# Amuc_2134 (DUF4870 domain-containing protein), Akkermansia muciniphila

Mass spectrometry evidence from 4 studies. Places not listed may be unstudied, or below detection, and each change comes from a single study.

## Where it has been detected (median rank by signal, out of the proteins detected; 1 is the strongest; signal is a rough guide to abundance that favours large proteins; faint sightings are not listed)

cultured cells — no. 400 of 710 (3 studies, 1 to 490)
feces (Mus musculus with Bacteroides caecimuris with Akkermansia muciniphila) — no. 2100 of 3900 (1 study)

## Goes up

feces of gnotobiotic mice colonized with Bacteroides caecimuris | added Akkermansia muciniphila vs Bacteroides caecimuris alone, in control mice | quantified only in wild type, +Akkermansia (n=6)
feces of gnotobiotic mice colonized with Bacteroides caecimuris | added Akkermansia muciniphila vs Bacteroides caecimuris alone, in Hsp60-deleted mice | quantified only in Hsp60 deletion, +Akkermansia (n=6)